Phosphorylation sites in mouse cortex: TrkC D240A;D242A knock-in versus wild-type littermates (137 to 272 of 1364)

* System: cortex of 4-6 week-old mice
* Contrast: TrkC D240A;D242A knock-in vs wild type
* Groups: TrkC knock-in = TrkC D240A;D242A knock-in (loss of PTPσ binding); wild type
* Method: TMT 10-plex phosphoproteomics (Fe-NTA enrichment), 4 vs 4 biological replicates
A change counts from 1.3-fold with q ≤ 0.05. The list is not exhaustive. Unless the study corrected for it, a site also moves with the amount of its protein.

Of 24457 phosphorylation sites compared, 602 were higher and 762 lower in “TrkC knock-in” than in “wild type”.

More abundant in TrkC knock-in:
* Zfyve26/Fam171b S653 [Q5DU37] | 1.6x, 4/4 agree
* Slc7a2 S645 [P18581] | 1.6x, 4/4 agree
* Scn2a S540 [B1AWN6] | 1.6x, 4/4 agree
* Tmsb4x T29 [P20065] | 1.6x, 4/4 agree
* Cadps S89+S96 [Q80TJ1] | 1.6x, 4/4 agree
* Taok2 T475 [Q6ZQ29] | 1.6x, 4/4 agree
* Emsy S202 [Q8BMB0] | 1.6x, 4/4 agree
* Dapk1 S696 [Q80YE7] | 1.6x, 4/4 agree
* Vipas39 T21 [Q8BGQ1] | 1.6x, 4/4 agree
* Prickle2 S676 [Q80Y24] | 1.6x, 4/4 agree
* Chrm4 S246+S252 [P32211] | 1.6x, 4/4 agree
* Dennd5a S193 [Q6PAL8] | 1.6x, 4/4 agree
* Tnks1bp1 S214 [P58871] | 1.6x, 4/4 agree
* Trip4 S276 [Q9QXN3] | 1.6x, 4/4 agree
* Ccdc9 S348 [Q8VC31] | 1.6x, 4/4 agree
* Aak1 S7 [Q3UHJ0] | 1.6x, 4/4 agree
* Map1a T452 [Q9QYR6] | 1.6x, 4/4 agree
* Arhgap39 S597+S607 [P59281] | 1.6x, 4/4 agree
* Pdzrn3 S845+S849 [Q69ZS0] | 1.6x, 4/4 agree
* Pclo S131 [Q9QYX7] | 1.5x, 4/4 agree
* Slc12a4 T983 [Q9JIS8] | 1.5x, 4/4 agree
* Cdr2l S304+S308 [A2A6T1] | 1.5x, 4/4 agree
* Map1a T1550 [Q9QYR6] | 1.5x, 4/4 agree
* Map1b T702 [P14873] | 1.5x, 4/4 agree
* Syne2 T6489 [Q6ZWQ0] | 1.5x, 4/4 agree
* Alkbh3 S28 [Q8K1E6] | 1.5x, 4/4 agree
* Apc S2057+S2063 [Q61315] | 1.5x, 4/4 agree
* Prpsap2 S124 [Q8R574] | 1.5x, 4/4 agree
* Gsk3b S9+S25 [Q9WV60] | 1.5x, 4/4 agree
* Lzts1 S50 [P60853] | 1.5x, 4/4 agree
* Hand1 S90 [Q64279] | 1.5x, 4/4 agree
* Ppfia2 S538 [Q8BSS9] | 1.5x, 4/4 agree
* Pacs1 S526 [Q8K212] | 1.5x, 4/4 agree
* Gpr158 S897 [Q8C419] | 1.5x, 4/4 agree
* Map7d2 S346 [A2AG50] | 1.5x, 4/4 agree
* Sptan1 S1186+S1190 [P16546] | 1.5x, 4/4 agree
* Atl1 S18 [Q8BH66] | 1.5x, 4/4 agree
* Add2 S614+S620+T622 [Q9QYB8] | 1.5x, 4/4 agree
* Agap2 S1172+S1175 [Q3UHD9] | 1.5x, 4/4 agree
* Naca S249 [P70670] | 1.5x, 4/4 agree
* Sorbs2 S484+S487 [Q3UTJ2] | 1.5x, 4/4 agree
* Adcy2 T481 [Q80TL1] | 1.5x, 4/4 agree
* Cbl S838 [P22682] | 1.5x, 4/4 agree
* Frmd3 S365+S368 [Q8BHD4] | 1.5x, 4/4 agree
* Rph3a S517 [P47708] | 1.5x, 4/4 agree
* Ehbp1 S719 [Q69ZW3] | 1.5x, 4/4 agree
* Ap2b1 T8 [Q9DBG3] | 1.5x, 4/4 agree
* Rif1 S1705 [Q6PR54] | 1.5x, 4/4 agree
* Pak6 S256 [Q3ULB5] | 1.5x, 4/4 agree
* Agfg1 T177+S181 [Q8K2K6] | 1.5x, 4/4 agree
* Rnf126 S118 [Q91YL2] | 1.5x, 4/4 agree
* Tppp S174 [Q7TQD2] | 1.5x, 4/4 agree
* Pacs1 T509 [Q8K212] | 1.5x, 4/4 agree
* Asic1 S497 [Q6NXK8] | 1.5x, 4/4 agree
* Grin2b S1476+S1477 [Q01097] | 1.5x, 4/4 agree
* Arhgap29 S622 [Q8CGF1] | 1.5x, 4/4 agree
* Mark3 S469 [Q03141] | 1.5x, 4/4 agree
* Farp1 S336+S340 [F8VPU2] | 1.5x, 4/4 agree
* Iqcb1 S413 [Q8BP00] | 1.5x, 4/4 agree
* Gabra4 S398 [Q9D6F4] | 1.5x, 4/4 agree
* Tppp S182 [Q7TQD2] | 1.5x, 4/4 agree
* Arhgef3 S398 [Q91X46] | 1.5x, 4/4 agree
* Dclk1 S52 [Q9JLM8] | 1.5x, 4/4 agree
* Slc6a15 S675 [Q8BG16] | 1.5x, 4/4 agree
* Shank3 S1529 [Q4ACU6] | 1.5x, 4/4 agree
* Scn3a/Scn1a S576+S579 [A2ASI5] | 1.5x, 4/4 agree
* Eef2 T57+T59 [P58252] | 1.5x, 4/4 agree
* Cdk14 S467 [O35495] | 1.5x, 4/4 agree

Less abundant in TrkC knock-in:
* Stom S8 [P54116] | 1.9x, 4/4 agree
* Arfgap1 S342+S347 [Q9EPJ9] | 1.9x, 4/4 agree
* Syngap1 S1070 [F6SEU4] | 1.9x, 4/4 agree
* Slc38a3 S53 [Q9DCP2] | 1.9x, 4/4 agree
* Rbmx2 S317 [Q8R0F5] | 1.9x, 4/4 agree
* Arhgef2 S931 [Q60875] | 1.9x, 4/4 agree
* Cbarp S319 [Q66L44] | 1.9x, 4/4 agree
* Nsmf S523 [Q99NF2] | 1.9x, 4/4 agree
* Bsn S2645 [O88737] | 1.9x, 4/4 agree
* Srsf4 S407 [Q8VE97] | 1.9x, 4/4 agree
* Fmn2 S409 [Q9JL04] | 1.9x, 4/4 agree
* Map2 S28 [P20357] | 1.9x, 4/4 agree
* Srrm2 S1780 [Q8BTI8] | 1.8x, 4/4 agree
* Grid1 S979 [Q61627] | 1.8x, 4/4 agree
* Dagla S1032 [Q6WQJ1] | 1.8x, 4/4 agree
* Bckdha S334+S344 [P50136] | 1.8x, 4/4 agree
* Pxk S448 [Q8BX57] | 1.8x, 4/4 agree
* Srrm2 S1596 [Q8BTI8] | 1.8x, 4/4 agree
* Tmem94 S517 [Q7TSH8] | 1.8x, 4/4 agree
* Akap12 S270+S273 [Q9WTQ5] | 1.8x, 4/4 agree
* Dnajc5 S10 [P60904] | 1.8x, 4/4 agree
* Srrm2 S1058+S1064 [Q8BTI8] | 1.8x, 4/4 agree
* Dok6 S277 [Q2MHE5] | 1.8x, 4/4 agree
* Srsf2 S101 [Q62093] | 1.8x, 4/4 agree
* Adcy9 T535 [P51830] | 1.8x, 4/4 agree
* Mycbp2 S2861 [Q7TPH6] | 1.8x, 4/4 agree
* Golm2 S365 [Q6P2L7] | 1.8x, 4/4 agree
* Edc3 S161 [Q8K2D3] | 1.8x, 4/4 agree
* Thoc2 S1417 [B1AZI6] | 1.8x, 4/4 agree
* Znf609 S413 [Q8BZ47] | 1.8x, 4/4 agree
* Tnrc6b S619 [Q8BKI2] | 1.8x, 4/4 agree
* Fkbp15 S1159 [Q6P9Q6] | 1.8x, 4/4 agree
* Add1 S600+S613+T614 [Q9QYC0] | 1.8x, 4/4 agree
* Q9CPS8 T38+S40, Small membrane A-kinase anchor protein | 1.8x, 4/4 agree
* Cmtr1 S27 [Q9DBC3] | 1.8x, 4/4 agree
* Stxbp5l S693 [Q5DQR4] | 1.8x, 4/4 agree
* Krit1 S649 [Q6S5J6] | 1.8x, 4/4 agree
* Rims1 S988 [Q99NE5] | 1.8x, 4/4 agree
* Iqsec2 S214+S224 [Q5DU25] | 1.8x, 4/4 agree
* S1pr1 S355 [O08530] | 1.8x, 4/4 agree
* Znf703 S231 [P0CL69] | 1.8x, 4/4 agree
* Slc9a1 S727+S730 [Q61165] | 1.8x, 4/4 agree
* Cacng3 S244 [Q9JJV5] | 1.8x, 4/4 agree
* Add1 S600+T610 [Q9QYC0] | 1.8x, 4/4 agree
* Mapre2 S199 [Q8R001] | 1.8x, 4/4 agree
* Lyst S2560+S2564 [P97412] | 1.8x, 4/4 agree
* Ilf3 S784 [Q9Z1X4] | 1.8x, 4/4 agree
* Sptbn1 S2318 [Q62261] | 1.8x, 4/4 agree
* Rapgef2 S585 [Q8CHG7] | 1.7x, 4/4 agree
* Ablim2 S383 [Q8BL65] | 1.7x, 4/4 agree
* Itgb1bp1 S11 [O35671] | 1.7x, 4/4 agree
* Bnip3 S60 [O55003] | 1.7x, 4/4 agree
* Arhgef7 S132 [Q9ES28] | 1.7x, 4/4 agree
* Kiaa0319l S1002+S1008 [Q8K135] | 1.7x, 4/4 agree
* Btbd10 S75 [Q80X66] | 1.7x, 4/4 agree
* Srcin1 S399 [Q9QWI6] | 1.7x, 4/4 agree
* Pclo S4814 [Q9QYX7] | 1.7x, 4/4 agree
* Prkcg S510 [P63318] | 1.7x, 4/4 agree
* Apc2 S108 [Q9Z1K7] | 1.7x, 4/4 agree
* Cir1 S393+S395 [Q9DA19] | 1.7x, 4/4 agree
* Map1a S1241+S1267 [Q9QYR6] | 1.7x, 4/4 agree
* Tmem94/Sltm S513 [Q7TSH8] | 1.7x, 4/4 agree
* Lmna S428 [P48678] | 1.7x, 4/4 agree
* Ppfia2 S731 [Q8BSS9] | 1.7x, 4/4 agree
* Mars1 S827 [Q68FL6] | 1.7x, 4/4 agree
* Mical3 S1695 [Q8CJ19] | 1.7x, 4/4 agree
* Add1 S408 [Q9QYC0] | 1.7x, 4/4 agree
* Sdk2 S2030 [Q6V4S5] | 1.7x, 4/4 agree